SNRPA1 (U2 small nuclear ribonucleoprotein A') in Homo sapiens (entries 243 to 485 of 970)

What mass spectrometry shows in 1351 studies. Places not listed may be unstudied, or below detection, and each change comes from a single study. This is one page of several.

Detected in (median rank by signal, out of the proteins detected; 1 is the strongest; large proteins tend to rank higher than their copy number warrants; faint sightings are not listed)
colorectal adenoma  #830 of 5200 (2 studies, 710 to 960)
pericytes  #930 of 6500 (1 study)
aortic smooth muscle cells  #840 of 5300 (1 study)
microglia  #990 of 7200 (1 study)
EGI-1 cells  #890 of 5800 (1 study)
vertebra bone marrow  #860 of 5400 (1 study)
OV81.2 cells  #990 of 7200 (1 study)
BE(2)-C cells  #860 of 5400 (2 studies, 520 to 1200)
MM.1S cells  #880 of 5600 (8 studies, middle half 680 to 1100)
pluripotent stem cell-derived neurons  #750 of 4100 (1 study)
OVCAR-8 cells  #910 of 6000 (3 studies, 780 to 2500)
HGEK-16 gingival keratinocytes (Homo sapiens with Aggregatibacter aphrophilus with Aggregatibacter actinomycetemcomitans)  #680 of 3300 (1 study)
CD4+ CAR-T cells  #840 of 5100 (1 study)
CD34+ bone marrow cells  #750 of 4100 (1 study)
KG-1a cells  #910 of 6000 (1 study)
IMR-32 cells  #660 of 3200 (1 study)
brain organoids (Homo sapiens with Oropouche virus)  #850 of 5200 (1 study)
tonsil  #840 of 5000 (1 study)
MKL-1 cells (Homo sapiens with Merkel cell polyomavirus)  #740 of 3900 (1 study)
differentiated neurons  #670 of 3200 (1 study)
LM3 cells  #860 of 5300 (1 study)
spleen  #680 of 3200 (1 study)
A1847 cells  #790 of 4400 (1 study)
neuroepithelial stem cells  #680 of 3200 (1 study)
pheochromocytoma cells  #720 of 3600 (1 study)
SK-N-SH cells (Homo sapiens with West Nile virus)  #680 of 3200 (1 study)
VM-Cub-1 cells  #590 of 2400 (1 study)
breast tumor  #800 of 4400 (6 studies, 680 to 1100)
EOL-1 cells  #930 of 5900 (1 study)
maternal-fetal contact region  #420 of 1200 (1 study)
Kasumi-1 cells  #810 of 4500 (3 studies, 430 to 940)
CD8+ T cells  #620 of 2600 (3 studies, 560 to 1100)
LNCaP-abl cells  #530 of 1900 (1 study)
NCI-H2030 cells  #910 of 5600 (2 studies, 640 to 1200)
SUIT-2.028 cells  #510 of 1700 (1 study)
NIH:OVCAR-3 cells  #860 of 4900 (1 study)
induced neurons  #940 of 5900 (5 studies, 660 to 2000)
ReN-derived astrocytes  #590 of 2300 (1 study)
HCT-15 cells  #950 of 5900 (2 studies, 860 to 1000)
cholangiocytes  #1100 of 7500 (1 study)
SKM-1 cells  #960 of 6000 (1 study)
skin organoid epidermis  #1000 of 7100 (1 study)
teratoma  #720 of 3400 (1 study)
umbilical vein endothelial cells  #910 of 5400 (5 studies, 720 to 1200)
urothelial cells (Homo sapiens with BK polyomavirus)  #1100 of 7500 (1 study)
P12-ICHIKAWA cells  #720 of 3300 (1 study)
dentate gyrus  #880 of 4900 (1 study)
iPSC-derived midbrain progenitor cells  #1000 of 6700 (1 study)
B-ALL cells  #540 of 1800 (1 study)
intrahepatic cholangiocarcinoma cell lines  #650 of 2700 (1 study)
brain endothelial cells  #1200 of 8500 (1 study)
WM239A cells  #1100 of 7200 (1 study)
testis  #950 of 5700 (1 study)
HT-1080 cells  #890 of 5000 (5 studies, 510 to 1000)
enteroids  #1000 of 6300 (1 study)
OCI-AML5 cells  #970 of 5900 (1 study)
OECM-1 cells  #1000 of 6700 (1 study)
jejunal enteroids  #1000 of 6700 (1 study)
SK-N-SH cells (Homo sapiens with Japanese encephalitis virus)  #720 of 3200 (1 study)
A549 cells  #1000 of 6200 (29 studies, middle half 740 to 1300)
KARPAS-45 cells  #740 of 3400 (1 study)
OCI cells  #680 of 2900 (1 study)
HMEC-1 cells  #740 of 3300 (1 study)
embryoid bodies  #1100 of 7200 (1 study)
KG-1 cells  #990 of 6000 (1 study)
Huh7 cells (Homo sapiens with Severe acute respiratory syndrome coronavirus 2)  #980 of 5900 (2 studies, 900 to 1100)
urothelial cells  #1100 of 7500 (1 study)
pelvis  #950 of 5400 (1 study)
intestinal epithelial cell monolayers  #960 of 5500 (1 study)
SD-1 cells  #980 of 5700 (1 study)
NB4 cells  #910 of 4900 (2 studies, 820 to 990)
astrocytes (Homo sapiens with Human immunodeficiency virus 1 with Severe acute respiratory syndrome coronavirus 2)  #970 of 5600 (1 study)
hematopoietic stem cells  #760 of 3500 (1 study)
CHLA-266 cells  #680 of 2700 (1 study)
NCI-H660 cells  #1300 of 9500 (1 study)
RPMI-8226 cells  #910 of 4900 (3 studies, 590 to 1000)
melanoma  #1100 of 7300 (3 studies, 860 to 1500)
PL-21 cells  #990 of 5700 (1 study)
BJ-5ta cells  #1000 of 6400 (1 study)
pelvis bone marrow  #970 of 5500 (1 study)
PC-3 cells  #1000 of 5800 (10 studies, middle half 800 to 1000)
LX-2 cells  #1100 of 7300 (2 studies, 550 to 1700)
DLD-1 cells  #810 of 3800 (9 studies, middle half 640 to 890)
SW48 cells  #760 of 3400 (1 study)
hTERT RPE-1 cells  #1100 of 7100 (3 studies, 760 to 1600)
LN-229 cells  #710 of 2900 (1 study)
DKFZ-BT40 cells  #990 of 5600 (1 study)
LNCaP AI cells  #1100 of 6700 (1 study)
iPSC-derived cardiomyocytes  #900 of 4600 (8 studies, middle half 620 to 1100)
luminal progenitor cells  #1000 of 5800 (1 study)
451Lu cells  #830 of 4000 (1 study)
MUTZ-3 cells  #860 of 4200 (1 study)
vertebra  #1000 of 5700 (1 study)
RS4;11 cells  #1000 of 5800 (1 study)
lymphoblastoid cells  #800 of 3600 (2 studies, 660 to 940)
CaOV3 cells  #950 of 5000 (1 study)
VL-17A cells  #1000 of 6100 (1 study)
MOLT-16 cells  #770 of 3400 (1 study)
Purkinje cells  #780 of 3400 (1 study)
ML-2 cells  #1000 of 5800 (1 study)
tumor pericytes  #1000 of 5600 (1 study)
OCI-AML3 cells  #890 of 4300 (3 studies, 510 to 1000)
endothelial colony forming cells  #1200 of 8300 (1 study)
CCRF-CEM cells  #810 of 3600 (1 study)
HGEK-16 gingival keratinocytes  #750 of 3100 (1 study)
exocrine pancreas  #1000 of 5800 (2 studies, 940 to 1100)
WPMY-1 cells  #750 of 3100 (1 study)
activated CD4+ T cells  #800 of 3400 (1 study)
breast cell lines  #660 of 2300 (1 study)
SeAx cells  #800 of 3500 (1 study)
OE33 cells  #1000 of 5500 (1 study)
osteoblasts  #1100 of 7100 (1 study)
SK-N-SH cells (Homo sapiens with Severe acute respiratory syndrome coronavirus 2)  #930 of 4600 (1 study)
UM-UC-3 cells  #880 of 4100 (2 studies, 540 to 1200)
HSMM-C3 cells  #880 of 4100 (1 study)
WaGa cells (Homo sapiens with Merkel cell polyomavirus)  #880 of 4200 (1 study)
U-87 MG cells  #990 of 5200 (4 studies, 680 to 1600)
NCI-H1975 cells  #1000 of 5500 (2 studies, 890 to 1100)
MCF10A cells  #800 of 3400 (11 studies, middle half 640 to 1200)
UMRC-2 cells  #670 of 2400 (1 study)
A431/CCKBR cells  #820 of 3500 (1 study)
chorionic villi  #530 of 1500 (1 study)
pancreatic ductal adenocarcinoma xenograft (Homo sapiens with Mus musculus)  #730 of 2800 (1 study)
U251 cells  #1000 of 5400 (3 studies, 400 to 1900)
HLE-B3 cells  #940 of 4600 (1 study)
RD cells (Homo sapiens with Enterovirus A71)  #700 of 2600 (1 study)
C-28/I2 cells  #850 of 3800 (1 study)
lung endothelial cells  #1300 of 8500 (1 study)
head and neck squamous cell carcinoma tumor  #1300 of 9200 (1 study)
NCI-H292 cells  #620 of 2000 (1 study)
SK-HEP-1 cells  #840 of 3600 (1 study)
liver metastasis  #1200 of 7000 (1 study)
kidney endothelial cells  #1300 of 8500 (1 study)
LNCaP cells  #980 of 5000 (8 studies, middle half 860 to 1100)
A549 cells (Homo sapiens with Severe acute respiratory syndrome coronavirus 2)  #890 of 4100 (4 studies, 850 to 2000)
Patu-T cells  #730 of 2800 (1 study)
Calu-3 cells (Homo sapiens with Severe acute respiratory syndrome coronavirus 2)  #1200 of 7400 (4 studies, 680 to 2100)
ovarian tumor  #1200 of 7300 (3 studies, 760 to 1500)
ovarian clear cell carcinoma cells  #1100 of 6100 (1 study)
trophoblast stem cells  #1000 of 5200 (2 studies, 770 to 1300)
Hep3B2.1-7 cells  #1100 of 6600 (1 study)
BT-549 cells  #1100 of 5900 (4 studies, 280 to 1800)
naive pluripotent stem cells  #920 of 4300 (1 study)
epidermis  #720 of 2600 (1 study)
A549-ACE2 cells (Homo sapiens with Severe acute respiratory syndrome-related coronavirus)  #1100 of 5700 (1 study)
iPSC-derived neuronal cells  #1200 of 7600 (1 study)
SK-OV-3 cells  #940 of 4400 (4 studies, 840 to 1300)
MNT-1 cells  #1100 of 5800 (2 studies, 1000 to 1100)
THP-1 cells (Homo sapiens with Semliki Forest virus)  #1000 of 4900 (1 study)
mesenchymal stem cells  #980 of 4800 (4 studies, 660 to 1600)
THP-1 macrophages  #980 of 4800 (9 studies, middle half 920 to 1200)
CD3+ T cells  #800 of 3100 (1 study)
LGG275 astrocytoma cells  #1000 of 5300 (1 study)
KURAMOCHI cells  #1000 of 5100 (1 study)
KM12 cells  #1100 of 5500 (2 studies, 250 to 1900)
induced regulatory T cells  #850 of 3500 (1 study)
Caco-2 cells (Homo sapiens with Severe acute respiratory syndrome coronavirus 2)  #1000 of 5100 (4 studies, 420 to 1600)
LOUCY cells  #870 of 3600 (1 study)
HGEK-16 gingival keratinocytes (Homo sapiens with Aggregatibacter aphrophilus)  #830 of 3300 (1 study)
iris  #760 of 2800 (1 study)
skull  #940 of 4200 (2 studies, 690 to 1200)
OE19 cells  #820 of 3200 (1 study)
urothelial tumoroids  #890 of 3800 (1 study)
bone marrow mesenchymal stem cells  #910 of 4000 (3 studies, 380 to 1900)
OVSAHO cells  #1000 of 5000 (1 study)
ABC-1 cells  #840 of 3300 (1 study)
iPSC-derived midbrain dopaminergic neurons  #1200 of 6800 (2 studies, 520 to 1900)
PEO1 cells  #1200 of 6300 (1 study)
THP-1 cells (Homo sapiens with Mycobacterium marinum)  #800 of 3100 (1 study)
HEK293T cells (Homo sapiens with Human immunodeficiency virus 1)  #410 of 800 (1 study)
PL45 cells  #730 of 2500 (1 study)
valve interstitial cells  #1300 of 7600 (1 study)
T-ALL cells  #1000 of 4800 (2 studies, 700 to 1300)
mature monocyte-derived dendritic cells (Homo sapiens with human herpesvirus 1)  #900 of 3800 (1 study)
pleura  #1100 of 5500 (1 study)
cardiac endothelial cells  #1400 of 8400 (1 study)
AC16 cells (Homo sapiens with Severe acute respiratory syndrome coronavirus 2)  #980 of 4400 (1 study)
ALL-SIL cells  #850 of 3300 (1 study)
naive B cells  #850 of 3300 (2 studies, 520 to 1200)
regulatory T cells  #830 of 3100 (1 study)
U2OS cells  #1000 of 4800 (20 studies, middle half 720 to 1200)
RC-K8 cells  #1300 of 7800 (1 study)
OMM2.5 cells  #860 of 3400 (1 study)
lentoid bodies  #1400 of 8700 (1 study)
iPSC-derived neural cells  #1400 of 8300 (1 study)
cortical organoids  #1000 of 4800 (5 studies, 680 to 1500)
placenta barrier model  #1300 of 7000 (1 study)
astrocytes (Homo sapiens with Severe acute respiratory syndrome coronavirus 2)  #1100 of 5600 (1 study)
transplanted colon organoids  #1000 of 4700 (1 study)
conventional CD4+ T cells  #820 of 3000 (1 study)
PEER cells  #880 of 3400 (1 study)
gingival epithelial cells  #510 of 1100 (1 study)
A549-hACE2 cells  #1200 of 6700 (1 study)
frontal lobe  #820 of 3000 (1 study)
SIG-M5 cells  #1200 of 5800 (1 study)
NUGC cells  #720 of 2200 (1 study)
pancreatic duct-like organoids  #1100 of 5200 (2 studies)
MDA-MB-435 cells  #690 of 2000 (1 study)
tumor  #1200 of 6200 (1 study)
renal proximal tubular epithelial cells (Homo sapiens with BK polyomavirus)  #1300 of 7500 (1 study)
A549-hACE2 cells (Homo sapiens with Severe acute respiratory syndrome coronavirus 2)  #1300 of 6700 (1 study)
MDA-MB-231-LM2 cells  #1100 of 5600 (1 study)
bone marrow plasma cells  #1100 of 4900 (2 studies, 920 to 1200)
HSB-2 cells  #890 of 3300 (1 study)
BPH1 cells  #610 of 1600 (1 study)
SW480 and SW620 cells  #930 of 3700 (1 study)
induced hepatocytes  #1200 of 5900 (1 study)
renal proximal tubular epithelial cells  #1300 of 7500 (1 study)
HGEK-16 gingival keratinocytes (Homo sapiens with Aggregatibacter actinomycetemcomitans)  #890 of 3300 (1 study)
Caki-1 cells  #820 of 2800 (2 studies, 670 to 960)
HBEC3-KT cells  #1100 of 4600 (1 study)
SCC13 cells  #1000 of 4400 (1 study)
MKN cells  #730 of 2200 (1 study)
H4 cells  #1100 of 5100 (1 study)
neural stem cell spheroids  #800 of 2600 (1 study)
bone marrow leukemic blasts  #730 of 2200 (1 study)
endometrium  #980 of 4000 (1 study)
iPSC-derived cardioids  #1100 of 4600 (1 study)
stem cell-derived cerebral organoids  #1200 of 5600 (1 study)
mature monocyte-derived dendritic cells (Homo sapiens with human herpesvirus 2)  #970 of 3800 (1 study)
circulating osteoprogenitor cells  #840 of 2900 (1 study)
liver endothelial cells  #1400 of 8400 (1 study)
RCC4 cells  #1200 of 6300 (1 study)
glioblastoma stem cells  #850 of 2900 (2 studies, 700 to 1000)
iPSC-derived astrocytes (Homo sapiens with JC polyomavirus)  #1400 of 7600 (1 study)
pancreatic stellate cells  #1000 of 4200 (1 study)
H1944 cells  #820 of 2700 (1 study)
RERF-LC-KJ cells  #910 of 3300 (1 study)
KM12L4a cells  #1200 of 5600 (1 study)
OKF6/TERT1 cells  #1000 of 4100 (1 study)
A549 cells (Homo sapiens with Simian adenovirus Y25 with Severe acute respiratory syndrome coronavirus 2)  #1300 of 6400 (1 study)
NALM-6 cells  #1400 of 8100 (1 study)
ME-1 cells  #1200 of 5800 (1 study)
skull bone marrow  #1100 of 4300 (1 study)
Huh-7 Lunet cells  #840 of 2700 (1 study)
midbrain organoids  #1100 of 4400 (2 studies, 820 to 1300)
coronary artery endothelial cells  #1000 of 3900 (4 studies, 720 to 1200)
low-density neutrophils  #930 of 3200 (1 study)
cardiac organoids  #1200 of 5200 (2 studies, 980 to 1400)
MDA-MB-468 cells  #1200 of 5600 (5 studies, 490 to 1300)
craniopharyngioma  #990 of 3600 (1 study)
esophagus  #1300 of 5800 (3 studies, 820 to 1500)
HPNE cells  #1200 of 4900 (1 study)